odc-1 (Ornithine decarboxylase) in Caenorhabditis elegans [P41931]

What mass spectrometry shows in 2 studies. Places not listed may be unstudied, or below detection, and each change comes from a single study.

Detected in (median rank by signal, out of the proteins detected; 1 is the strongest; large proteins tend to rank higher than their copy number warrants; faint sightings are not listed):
• larva  no. 2000 of 3300 (1 study)

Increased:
• whole daf-2(e1370) mutant Caenorhabditis elegans larvae | L3 larvae (exiting dauer) vs dauer larvae | quantified only in L3 larva (n=3)
• whole Caenorhabditis elegans worms | ufd-3 mutant vs wild type | 2x (n=3)